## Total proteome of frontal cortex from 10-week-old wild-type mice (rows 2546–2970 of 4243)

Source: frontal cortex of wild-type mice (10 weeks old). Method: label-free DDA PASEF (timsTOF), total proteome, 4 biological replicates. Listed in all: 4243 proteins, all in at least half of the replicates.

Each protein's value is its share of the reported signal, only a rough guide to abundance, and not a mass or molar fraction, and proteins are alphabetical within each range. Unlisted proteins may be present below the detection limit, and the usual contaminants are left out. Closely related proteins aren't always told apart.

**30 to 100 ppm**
Gene,Accession,Description
Acsl1,P41216,Long-chain-fatty-acid--CoA ligase 1
Ank1,Q02357,Ankyrin-1
Arf5,P84084,ADP-ribosylation factor 5
Arhgef9,Q3UTH8,Rho guanine nucleotide exchange factor 9
Arl15,Q8BGR6,ADP-ribosylation factor-like protein 15
Atl2,Q6PA06,Atlastin-2
Atp2a3,Q64518,Sarcoplasmic/endoplasmic reticulum calcium ATPase 3
Babam2,Q8K3W0,BRISC and BRCA1-A complex member 2
C1qa,P98086,Complement C1q subcomponent subunit A
Cacng2,O88602,Voltage-dependent calcium channel gamma-2 subunit
Ccdc47,Q9D024,PAT complex subunit CCDC47
Ccdc92,Q8VDN4,Coiled-coil domain-containing protein 92
Celf1,P28659,CUGBP Elav-like family member 1
Clic1,Q9Z1Q5,Chloride intracellular channel protein 1
Cnn1,Q08091,Calponin-1
Cpne8,Q9DC53,Copine-8
Denr,Q9CQJ6,Density-regulated protein
Dock4,P59764,Dedicator of cytokinesis protein 4
Emb,P21995,Embigin
Eps8,Q08509,Epidermal growth factor receptor kinase substrate 8
Exoc6b,A6H5Z3,Exocyst complex component 6B
Fat4,Q2PZL6,Protocadherin Fat 4
Fau,P62862,Ubiquitin-like FUBI-ribosomal protein eS30 fusion protein
Fdx2,Q9CPW2,"Ferredoxin-2, mitochondrial"
Flii,Q9JJ28,Protein flightless-1 homolog
Gabra3,P26049,Gamma-aminobutyric acid receptor subunit alpha-3
Gabrg2,P22723,Gamma-aminobutyric acid receptor subunit gamma-2
Gatad2a,Q8CHY6,Transcriptional repressor p66 alpha
Gatb,Q99JT1,"Glutamyl-tRNA(Gln) amidotransferase subunit B, mitochondrial"
Ggct,Q9D7X8,Gamma-glutamylcyclotransferase
Gipc1,Q9Z0G0,PDZ domain-containing protein GIPC1
Hmgcl,P38060,"Hydroxymethylglutaryl-CoA lyase, mitochondrial"
Iscu,Q9D7P6,Iron-sulfur cluster assembly enzyme ISCU
Itm2c,Q91VK4,Integral membrane protein 2C
Kcnip4,Q6PHZ8,Kv channel-interacting protein 4
Luc7l2,Q7TNC4,Putative RNA-binding protein Luc7-like 2
Lyrm7,Q9DA03,Complex III assembly factor LYRM7
Macrod2,Q3UYG8,ADP-ribose glycohydrolase MACROD2
Nipsnap3b,Q9CQE1,Protein NipSnap homolog 3B
Nt5dc1,Q8C5P5,5'-nucleotidase domain-containing protein 1
Nwd2,Q6P5U7,NACHT and WD repeat domain-containing protein 2
Pals1,Q9JLB2,Protein PALS1
Pcbp3,P57722,Poly(rC)-binding protein 3
Pdk1,Q8BFP9,"[Pyruvate dehydrogenase (acetyl-transferring)] kinase isozyme 1, mitochondrial"
Pdp1,Q3UV70,"[Pyruvate dehydrogenase [acetyl-transferring]]-phosphatase 1, mitochondrial"
Pfas,Q5SUR0,Phosphoribosylformylglycinamidine synthase
Plcxd3,Q8BLJ3,PI-PLC X domain-containing protein 3
Plpp3,Q99JY8,Phospholipid phosphatase 3
Plxnd1,Q3UH93,Plexin-D1
Ppp2r5c,Q60996,Serine/threonine-protein phosphatase 2A 56 kDa regulatory subunit gamma isoform
Psmd13,Q9WVJ2,26S proteasome non-ATPase regulatory subunit 13
Rab3ip,Q68EF0,Rab-3A-interacting protein
Ranbp2,Q9ERU9,E3 SUMO-protein ligase RanBP2
Ranbp3,Q9CT10,Ran-binding protein 3
Rbm8a,Q9CWZ3,RNA-binding protein 8A
Rem2,Q8VEL9,GTP-binding protein REM 2
Rgs17,Q9QZB0,Regulator of G-protein signaling 17
Rpl15,Q9CZM2,Large ribosomal subunit protein eL15
Sco1,Q5SUC9,"Protein SCO1 homolog, mitochondrial"
Scrn2,Q8VCA8,Secernin-2
Scyl2,Q8CFE4,SCY1-like protein 2
Selenbp1,P17563,Methanethiol oxidase
Snrk,Q8VDU5,SNF-related serine/threonine-protein kinase
Snrpd1,P62315,Small nuclear ribonucleoprotein Sm D1
Snta1,Q61234,Alpha-1-syntrophin
Sparcl1,P70663,SPARC-like protein 1
Spata2l,Q8BNN1,Spermatogenesis-associated protein 2-like protein
Srpk1,O70551,SRSF protein kinase 1
Stxbp2,Q64324,Syntaxin-binding protein 2
Tmed9,Q99KF1,Transmembrane emp24 domain-containing protein 9
Tmem214,Q8BM55,Transmembrane protein 214
Tp53bp1,P70399,TP53-binding protein 1
Tsc22d1,P62500,TSC22 domain family protein 1
Ttyh3,Q6P5F7,Protein tweety homolog 3
Uros,P51163,Uroporphyrinogen-III synthase
Usp47,Q8BY87,Ubiquitin carboxyl-terminal hydrolase 47
Vps13c,Q8BX70,Intermembrane lipid transfer protein VPS13C
Vps28,Q9D1C8,Vacuolar protein sorting-associated protein 28 homolog
Xkr4,Q5GH67,XK-related protein 4
Xpo1,Q6P5F9,Exportin-1

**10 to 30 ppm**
Symbol,Accession,Name
Aacs,Q9D2R0,Acetoacetyl-CoA synthetase
Abca2,P41234,ATP-binding cassette sub-family A member 2
Abca8b,Q8K440,ABC-type organic anion transporter ABCA8B
Abhd10,Q6PE15,"Palmitoyl-protein thioesterase ABHD10, mitochondrial"
Abhd16a,Q9Z1Q2,Phosphatidylserine lipase ABHD16A
Abhd17b,Q7M759,Alpha/beta hydrolase domain-containing protein 17B
Abhd6,Q8R2Y0,Monoacylglycerol lipase ABHD6
Abl2,Q4JIM5,Tyrosine-protein kinase ABL2
Abraxas2,Q3TCJ1,BRISC complex subunit Abraxas 2
Acad8,Q9D7B6,"Isobutyryl-CoA dehydrogenase, mitochondrial"
Acap2,Q6ZQK5,"Arf-GAP with coiled-coil, ANK repeat and PH domain-containing protein 2"
Ache,P21836,Acetylcholinesterase
Acot11,Q8VHQ9,Acyl-coenzyme A thioesterase 11
Acss2,Q9QXG4,"Acetyl-coenzyme A synthetase, cytoplasmic"
Adck1,Q9D0L4,AarF domain-containing protein kinase 1
Adcy2,Q80TL1,Adenylate cyclase type 2
Adgrb2,Q8CGM1,Adhesion G protein-coupled receptor B2
Adpgk,Q8VDL4,ADP-dependent glucokinase
Aebp1,Q640N1,Adipocyte enhancer-binding protein 1
Akap10,O88845,"A-kinase anchor protein 10, mitochondrial"
Alad,P10518,Delta-aminolevulinic acid dehydratase
Aldh3b1,Q80VQ0,Aldehyde dehydrogenase family 3 member B1
Als2,Q920R0,Alsin
Amer2,Q8CCJ4,APC membrane recruitment protein 2
Ankrd17,Q99NH0,Ankyrin repeat domain-containing protein 17
Apba1,B2RUJ5,Amyloid-beta A4 precursor protein-binding family A member 1
Apbb1,Q9QXJ1,Amyloid beta precursor protein binding family B member 1
Aplp2,Q06335,Amyloid beta precursor like protein 2
Appl2,Q8K3G9,DCC-interacting protein 13-beta
Arfgap3,Q9D8S3,ADP-ribosylation factor GTPase-activating protein 3
Arhgap23,Q69ZH9,Rho GTPase-activating protein 23
Arhgap44,Q5SSM3,Rho GTPase-activating protein 44
Arhgap6,O54834,Rho GTPase-activating protein 6
Arhgdib,Q61599,Rho GDP-dissociation inhibitor 2
Asap2,Q7SIG6,"Arf-GAP with SH3 domain, ANK repeat and PH domain-containing protein 2"
Asns,Q61024,Asparagine synthetase [glutamine-hydrolyzing]
Aspscr1,Q8VBT9,Tether containing UBX domain for GLUT4
Atl3,Q91YH5,Atlastin-3
Atp12a,Q9Z1W8,Potassium-transporting ATPase alpha chain 2
Atp2c1,Q80XR2,Calcium-transporting ATPase type 2C member 1
Bcap29,Q61334,B-cell receptor-associated protein 29
Bpgm,P15327,Bisphosphoglycerate mutase
C1qb,P14106,Complement C1q subcomponent subunit B
C1qc,Q02105,Complement C1q subcomponent subunit C
Ca4,Q64444,Carbonic anhydrase 4
Cacnb3,P54285,Voltage-dependent L-type calcium channel subunit beta-3
Cacng3,Q9JJV5,Voltage-dependent calcium channel gamma-3 subunit
Calb1,P12658,Calbindin
Camk1,Q91YS8,Calcium/calmodulin-dependent protein kinase type 1
Camsap1,A2AHC3,Calmodulin-regulated spectrin-associated protein 1
Camsap2,Q8C1B1,Calmodulin-regulated spectrin-associated protein 2
Capn5,O08688,Calpain-5
Carm1,Q9WVG6,Histone-arginine methyltransferase CARM1
Ccdc127,Q3TC33,Coiled-coil domain-containing protein 127
Ccdc22,Q9JIG7,Coiled-coil domain-containing protein 22
Ccm2,Q8K2Y9,Cerebral cavernous malformations protein 2 homolog
Ccsap,Q8QZT2,"Centriole, cilia and spindle-associated protein"
Ccz1,Q8C1Y8,Vacuolar fusion protein CCZ1 homolog
Cdc42ep1,Q91W92,Cdc42 effector protein 1
Cdk14,O35495,Cyclin-dependent kinase 14
Cdk16,Q04735,Cyclin-dependent kinase 16
Cenpe,Q6RT24,Centromere-associated protein E
Cfap418,Q3UJP5,Cilia- and flagella-associated protein 418
Chat,Q03059,Choline O-acetyltransferase
Cirbp,P60824,Cold-inducible RNA-binding protein
Cluh,Q5SW19,Clustered mitochondria protein homolog
Coasy,Q9DBL7,Bifunctional coenzyme A synthase
Col4a4,Q9QZR9,Collagen alpha-4(IV) chain
Commd9,Q8K2Q0,COMM domain-containing protein 9
Cpeb4,Q7TN98,Cytoplasmic polyadenylation element-binding protein 4
Cpne2,P59108,Copine-2
Cpsf6,Q6NVF9,Cleavage and polyadenylation specificity factor subunit 6
Crtac1,Q8R555,Cartilage acidic protein 1
Csnk1e,Q9JMK2,Casein kinase I isoform epsilon
Cul2,Q9D4H8,Cullin-2
Dbt,P53395,"Lipoamide acyltransferase component of branched-chain alpha-keto acid dehydrogenase complex, mitochondrial"
Des,P31001,Desmin
Dgke,Q9R1C6,Diacylglycerol kinase epsilon
Dgkh,D3YXJ0,Diacylglycerol kinase eta
Dhrs7b,Q99J47,Dehydrogenase/reductase SDR family member 7B
Dido1,Q8C9B9,Death-inducer obliterator 1
Diras1,Q91Z61,GTP-binding protein Di-Ras1
Dnajb1,Q9QYJ3,DnaJ homolog subfamily B member 1
Dnajb14,Q149L6,DnaJ homolog subfamily B member 14
Dnajb4,Q9D832,DnaJ homolog subfamily B member 4
Dnajc3,Q91YW3,DnaJ homolog subfamily C member 3
Dnajc7,Q9QYI3,DnaJ homolog subfamily C member 7
Dock10,Q8BZN6,Dedicator of cytokinesis protein 10
Drg1,P32233,Developmentally-regulated GTP-binding protein 1
Dtx3,Q80V91,Probable E3 ubiquitin-protein ligase DTX3
Ech1,O35459,"Delta(3,5)-Delta(2,4)-dienoyl-CoA isomerase, mitochondrial"
Echdc1,Q9D9V3,Ethylmalonyl-CoA decarboxylase
Ecpas,Q6PDI5,Proteasome adapter and scaffold protein ECM29
Ecsit,Q9QZH6,"Evolutionarily conserved signaling intermediate in Toll pathway, mitochondrial"
Edf1,Q9JMG1,Endothelial differentiation-related factor 1
Eif2b5,Q8CHW4,Translation initiation factor eIF2B subunit epsilon
Eif3f,Q9DCH4,Eukaryotic translation initiation factor 3 subunit F
Eif3h,Q91WK2,Eukaryotic translation initiation factor 3 subunit H
Eif4a3,Q91VC3,Eukaryotic initiation factor 4A-III
Eif6,O55135,Eukaryotic translation initiation factor 6
Elp1,Q7TT37,Elongator complex protein 1
Emc7,Q9EP72,Endoplasmic reticulum membrane protein complex subunit 7
Eml1,Q05BC3,Echinoderm microtubule-associated protein-like 1
Eml2,Q7TNG5,Echinoderm microtubule-associated protein-like 2
Endog,O08600,"Endonuclease G, mitochondrial"
Ensa,P60840,Alpha-endosulfine
Entpd2,O55026,Ectonucleoside triphosphate diphosphohydrolase 2
Ero1a,Q8R180,ERO1-like protein alpha
Ethe1,Q9DCM0,"Persulfide dioxygenase ETHE1, mitochondrial"
F8a1,Q00558,40-kDa huntingtin-associated protein
Faah,O08914,Fatty-acid amide hydrolase 1
Fabp4,P04117,"Fatty acid-binding protein, adipocyte"
Fam162a,Q9D6U8,Protein FAM162A
Fam234b,Q8BYI8,Protein FAM234B
Fbxo7,Q3U7U3,F-box only protein 7
Fbxw10,Q5SUS0,F-box/WD repeat-containing protein 10
Fgf1,P61148,Fibroblast growth factor 1
Fhod3,Q76LL6,FH1/FH2 domain-containing protein 3
Fip1l1,Q9D824,Pre-mRNA 3'-end-processing factor FIP1
Fmn2,Q9JL04,Formin-2
Folh1,O35409,Glutamate carboxypeptidase 2
Frrs1l,B1AXV0,DOMON domain-containing protein FRRS1L
Fxn,O35943,"Frataxin, mitochondrial"
Fxr2,Q9WVR4,RNA-binding protein FXR2
Fyn,P39688,Tyrosine-protein kinase Fyn
Fyttd1,Q91Z49,UAP56-interacting factor
Gabarapl2,P60521,Gamma-aminobutyric acid receptor-associated protein-like 2
Gabra4,Q9D6F4,Gamma-aminobutyric acid receptor subunit alpha-4
Gcat,O88986,"2-amino-3-ketobutyrate coenzyme A ligase, mitochondrial"
Gdpd1,Q9CRY7,Lysophospholipase D GDPD1
Get4,Q9D1H7,Golgi to ER traffic protein 4 homolog
Gfer,P56213,FAD-linked sulfhydryl oxidase ALR
Gfod1,Q3UHD2,Glucose-fructose oxidoreductase domain-containing protein 1
Gga3,Q8BMI3,ADP-ribosylation factor-binding protein GGA3
Gigyf1,Q99MR1,GRB10-interacting GYF protein 1
Gldc,Q91W43,"Glycine dehydrogenase (decarboxylating), mitochondrial"
Gmppa,Q922H4,Mannose-1-phosphate guanylyltransferase regulatory subunit alpha
Gns,Q8BFR4,N-acetylglucosamine-6-sulfatase
Golga3,P55937,Golgin subfamily A member 3
Gpr37l1,Q99JG2,G-protein coupled receptor 37-like 1
Gprasp1,Q5U4C1,G-protein coupled receptor-associated sorting protein 1
Grid1,Q61627,"Glutamate receptor ionotropic, delta-1"
Grm2,Q14BI2,Metabotropic glutamate receptor 2
Gspt1,Q8R050,Eukaryotic peptide chain release factor GTP-binding subunit ERF3A
Gtf2b,P62915,Transcription initiation factor IIB
Gyg1,Q9R062,Glycogenin-1
Hapln4,Q80WM4,Hyaluronan and proteoglycan link protein 4
Hddc2,Q3SXD3,5'-deoxynucleotidase HDDC2
Hectd3,Q3U487,E3 ubiquitin-protein ligase HECTD3
Hemk2,Q6SKR2,Methyltransferase HEMK2
Hid1,Q8R1F6,Protein HID1
Hip1,Q8VD75,Huntingtin-interacting protein 1
Hspg2,Q05793,Basement membrane-specific heparan sulfate proteoglycan core protein
Hyi,Q8R1F5,Putative hydroxypyruvate isomerase
Iba57,Q8CAK1,"Iron-sulfur cluster assembly factor IBA57, mitochondrial"
Ift22,Q9DAI2,Intraflagellar transport protein 22 homolog
Igbp1,Q61249,Immunoglobulin-binding protein 1
Ildr2,B5TVM2,Immunoglobulin-like domain-containing receptor 2
Inf2,Q0GNC1,Inverted formin-2
Ipo9,Q91YE6,Importin-9
Isoc1,Q91V64,Isochorismatase domain-containing protein 1
Itsn2,Q9Z0R6,Intersectin-2
Jph3,Q9ET77,Junctophilin-3
Katnb1,Q8BG40,Katanin p80 WD40 repeat-containing subunit B1
Kcna1,P16388,Potassium voltage-gated channel subfamily A member 1
Kiaa1671,Q8BRV5,Uncharacterized protein KIAA1671
Kif14,L0N7N1,Kinesin-like protein KIF14
Kif26b,Q7TNC6,Kinesin-like protein KIF26B
Kif5a,P33175,Kinesin heavy chain isoform 5A
Kifbp,Q6ZPU9,KIF-binding protein
Kpna4,O35343,Importin subunit alpha-3
Ksr1,Q61097,Kinase suppressor of Ras 1
Lemd3,Q9WU40,Inner nuclear membrane protein Man1
Lman1,Q9D0F3,Protein ERGIC-53
Lmbrd2,Q8C561,G-protein coupled receptor-associated protein LMBRD2
Lmtk3,Q5XJV6,Serine/threonine-protein kinase LMTK3
Lnpep,Q8C129,Leucyl-cystinyl aminopeptidase
Lsm14b,Q8CGC4,Protein LSM14 homolog B
Lsm2,O35900,U6 snRNA-associated Sm-like protein LSm2
Luzp1,Q8R4U7,Leucine zipper protein 1
Lyrm4,Q8K215,LYR motif-containing protein 4
Lysmd1,Q9D0E3,LysM and putative peptidoglycan-binding domain-containing protein 1
Lzic,Q8K3C3,Protein LZIC
Maip1,Q8BHE8,"m-AAA protease-interacting protein 1, mitochondrial"
Marchf5,Q3KNM2,E3 ubiquitin-protein ligase MARCHF5
Mark3,Q03141,MAP/microtubule affinity-regulating kinase 3
Mast1,Q9R1L5,Microtubule-associated serine/threonine-protein kinase 1
Mast3,Q3U214,Microtubule-associated serine/threonine-protein kinase 3
Matk,P41242,Megakaryocyte-associated tyrosine-protein kinase
Mesd,Q9ERE7,LRP chaperone MESD
Mob4,Q6PEB6,MOB-like protein phocein
Mogs,Q80UM7,Mannosyl-oligosaccharide glucosidase
Mrpl11,Q9CQF0,Large ribosomal subunit protein uL11m
Mrpl27,Q99N92,Large ribosomal subunit protein bL27m
Mrps23,Q8VE22,Small ribosomal subunit protein mS23
Mrps9,Q9D7N3,Small ribosomal subunit protein uS9m
Msn,P26041,Moesin
Mta2,Q9R190,Metastasis-associated protein MTA2
Mtmr1,Q9Z2C4,Phosphatidylinositol-3-phosphate phosphatase MTMR1
Myl9,Q9CQ19,Myosin regulatory light polypeptide 9
Myof,Q69ZN7,Myoferlin
Naa30,Q8CES0,N-alpha-acetyltransferase 30
Nav1,Q8CH77,Neuron navigator 1
Ncoa7,Q6DFV7,Nuclear receptor coactivator 7
Ndufaf4,Q9D1H6,NADH dehydrogenase [ubiquinone] 1 alpha subcomplex assembly factor 4
Ndufv3,Q8BK30,"NADH dehydrogenase [ubiquinone] flavoprotein 3, mitochondrial"
Necab1,Q8BG18,N-terminal EF-hand calcium-binding protein 1
Nenf,Q9CQ45,Neudesin
Nhlrc2,Q8BZW8,NHL repeat-containing protein 2
Nhsl2,B1AXH1,NHS-like protein 2
Nid2,O88322,Nidogen-2
Nit1,Q8VDK1,Deaminated glutathione amidase
Nlgn1,Q99K10,Neuroligin-1
Nmt2,O70311,Glycylpeptide N-tetradecanoyltransferase 2
Nomo1,Q6GQT9,BOS complex subunit NOMO1
Nop56,Q9D6Z1,Nucleolar protein 56
Nr1d2,Q60674,Nuclear receptor subfamily 1 group D member 2
Nrbp2,Q91V36,Nuclear receptor-binding protein 2
Nup93,Q8BJ71,Nuclear pore complex protein Nup93
P33monox,Q9DBN4,Putative monooxygenase p33MONOX
Paip1,Q8VE62,Polyadenylate-binding protein-interacting protein 1
Pam,P97467,Peptidyl-glycine alpha-amidating monooxygenase
Pcbd2,Q9CZL5,Pterin-4-alpha-carbinolamine dehydratase 2
Pcp4,P63054,Calmodulin regulator protein PCP4
Pcsk1,P63239,Neuroendocrine convertase 1
Pdlim5,Q8CI51,PDZ and LIM domain protein 5
Pef1,Q8BFY6,Peflin
Pex5,O09012,Peroxisomal targeting signal 1 receptor
Pgm3,Q9CYR6,Phosphoacetylglucosamine mutase
Pick1,Q62083,PRKCA-binding protein
Pip5k1a,P70182,Phosphatidylinositol 4-phosphate 5-kinase type-1 alpha
Pitpnb,P53811,Phosphatidylinositol transfer protein beta isoform
Plekha6,Q7TQG1,Pleckstrin homology domain-containing family A member 6
Plg,P20918,Plasminogen
Plin4,O88492,Perilipin-4
Plxnb2,B2RXS4,Plexin-B2
Ppil1,Q9D0W5,Peptidyl-prolyl cis-trans isomerase-like 1
Ppm1b,P36993,Protein phosphatase 1B
Ppp1r1a,Q9ERT9,Protein phosphatase 1 regulatory subunit 1A
Ppp2r1b,Q7TNP2,Serine/threonine-protein phosphatase 2A 65 kDa regulatory subunit A beta isoform
Ppp2r2c,Q8BG02,Serine/threonine-protein phosphatase 2A 55 kDa regulatory subunit B gamma isoform
Prdx4,O08807,Peroxiredoxin-4
Preb,Q9WUQ2,Guanine nucleotide-exchange factor SEC12
Prpf6,Q91YR7,Pre-mRNA-processing factor 6
Prune1,Q8BIW1,Exopolyphosphatase PRUNE1
Prxl2b,Q9DB60,Prostamide/prostaglandin F synthase
Psmd8,Q9CX56,26S proteasome non-ATPase regulatory subunit 8
Psme3,P61290,Proteasome activator complex subunit 3
Psmf1,Q8BHL8,Proteasome inhibitor PI31 subunit
Ptbp1,P17225,Polypyrimidine tract-binding protein 1
Ptrh2,Q8R2Y8,"Peptidyl-tRNA hydrolase 2, mitochondrial"
Pum1,Q80U78,Pumilio homolog 1
R3hdm2,Q80TM6,R3H domain-containing protein 2
Rab11fip1,Q9D620,Rab11 family-interacting protein 1
Rab24,P35290,Ras-related protein Rab-24
Rab31,Q921E2,Ras-related protein Rab-31
Rabgef1,Q9JM13,Rab5 GDP/GTP exchange factor
Ranbp6,Q8BIV3,Ran-binding protein 6
Rbbp7,Q60973,Histone-binding protein RBBP7
Rbfox3,Q8BIF2,RNA binding protein fox-1 homolog 3
Rbm15,Q0VBL3,RNA-binding protein 15
Rcc2,Q8BK67,Protein RCC2
Rdh14,Q9ERI6,Retinol dehydrogenase 14
Reep1,Q8BGH4,Receptor expression-enhancing protein 1
Rexo2,Q9D8S4,"Oligoribonuclease, mitochondrial"
Rhot1,Q8BG51,Mitochondrial Rho GTPase 1
Rims2,Q9EQZ7,Regulating synaptic membrane exocytosis protein 2
Robo2,Q7TPD3,Roundabout homolog 2
Rp1l1,Q8CGM2,Retinitis pigmentosa 1-like 1 protein
Rpl35a,O55142,Large ribosomal subunit protein eL33
Rps6ka2,Q9WUT3,Ribosomal protein S6 kinase alpha-2
Rtn4ip1,Q924D0,"NAD(P)H oxidoreductase RTN4IP1, mitochondrial"
Sart1,Q9Z315,U4/U6.U5 tri-snRNP-associated protein 1
Sbno1,Q689Z5,Protein strawberry notch homolog 1
Scarb2,O35114,Lysosome membrane protein 2
Sec16a,E9QAT4,Protein transport protein Sec16A
Sec23ip,Q6NZC7,SEC23-interacting protein
Sel1l,Q9Z2G6,Protein sel-1 homolog 1
Sf3b4,Q8QZY9,Splicing factor 3B subunit 4
Sf3b5,Q923D4,Splicing factor 3B subunit 5
Sgsm1,Q8BPQ7,Small G protein signaling modulator 1
Sh2b1,Q91ZM2,SH2B adapter protein 1
Shmt2,Q9CZN7,"Serine hydroxymethyltransferase, mitochondrial"
Sirt5,Q8K2C6,"NAD-dependent protein deacylase sirtuin-5, mitochondrial"
Slc25a18,Q9DB41,Mitochondrial glutamate carrier 2
Slmap,Q3URD3,Sarcolemmal membrane-associated protein
Snap23,O09044,Synaptosomal-associated protein 23
Snf8,Q9CZ28,Vacuolar-sorting protein SNF8
Snrpa1,P57784,U2 small nuclear ribonucleoprotein A'
Snx4,Q91YJ2,Sorting nexin-4
Sorl1,O88307,Sortilin-related receptor
Spart,Q8R1X6,Spartin
Specc1,Q5SXY1,Cytospin-B
Spen,Q62504,Msx2-interacting protein
Sphk2,Q9JIA7,Sphingosine kinase 2
Spin1,Q61142,Spindlin-1
Spred1,Q924S8,"Sprouty-related, EVH1 domain-containing protein 1"
Sqstm1,Q64337,Sequestosome-1
Srrt,Q99MR6,Serrate RNA effector molecule homolog
Sspo,Q8CG65,SCO-spondin
Ssr4,Q62186,Translocon-associated protein subunit delta
Stk39,Q9Z1W9,STE20/SPS1-related proline-alanine-rich protein kinase
Suox,Q8R086,"Sulfite oxidase, mitochondrial"
Synm,Q70IV5,Synemin
Syt5,Q9R0N5,Synaptotagmin-5
Tacc1,Q6Y685,Transforming acidic coiled-coil-containing protein 1
Taco1,Q8K0Z7,Translational activator of cytochrome c oxidase 1
Tanc2,A2A690,Protein TANC2
Taok1,Q5F2E8,Serine/threonine-protein kinase TAO1
Tbc1d17,Q8BYH7,TBC1 domain family member 17
Tbk1,Q9WUN2,Serine/threonine-protein kinase TBK1
Tenm1,Q9WTS4,Teneurin-1
Tenm2,Q9WTS5,Teneurin-2
Thsd7a,Q69ZU6,Thrombospondin type-1 domain-containing protein 7A
Tial1,P70318,Nucleolysin TIAR
Tiam1,Q60610,Rho guanine nucleotide exchange factor TIAM1
Timm22,Q9CQ85,Mitochondrial import inner membrane translocase subunit Tim22
Tmed8,Q3UHI4,Protein TMED8
Tmem256,Q5F285,Transmembrane protein 256
Tnks1bp1,P58871,182 kDa tankyrase-1-binding protein
Top1,Q04750,DNA topoisomerase 1
Top2b,Q64511,DNA topoisomerase 2-beta
Tpd52l1,O54818,Tumor protein D53
Tra2b,P62996,Transformer-2 protein homolog beta
Trim46,Q7TNM2,Tripartite motif-containing protein 46
Trnt1,Q8K1J6,"CCA tRNA nucleotidyltransferase 1, mitochondrial"
Tsnax,Q9QZE7,Translin-associated protein X
Tsr2,Q8C8T8,Pre-rRNA-processing protein TSR2 homolog
Tubal3,Q3UX10,Tubulin alpha chain-like 3
Txnrd2,Q9JLT4,"Thioredoxin reductase 2, mitochondrial"
Uba52,P62984,Ubiquitin-ribosomal protein eL40 fusion protein
Ubac2,Q8R1K1,Ubiquitin-associated domain-containing protein 2
Ube2i,P63280,SUMO-conjugating enzyme UBC9
Ubfd1,Q78JW9,Ubiquitin domain-containing protein UBFD1
Usp8,Q80U87,Ubiquitin carboxyl-terminal hydrolase 8
Uvrag,Q8K245,UV radiation resistance-associated protein
Vasp,P70460,Vasodilator-stimulated phosphoprotein
Vps11,Q91W86,Vacuolar protein sorting-associated protein 11 homolog
Vps13a,Q5H8C4,Intermembrane lipid transfer protein VPS13A
Vps18,Q8R307,Vacuolar protein sorting-associated protein 18 homolog
Vps37c,Q8R105,Vacuolar protein sorting-associated protein 37C
Wdfy3,Q6VNB8,WD repeat and FYVE domain-containing protein 3
Wdr44,Q6NVE8,WD repeat-containing protein 44
Xpo7,Q9EPK7,Exportin-7
Zdhhc5,Q8VDZ4,Palmitoyltransferase ZDHHC5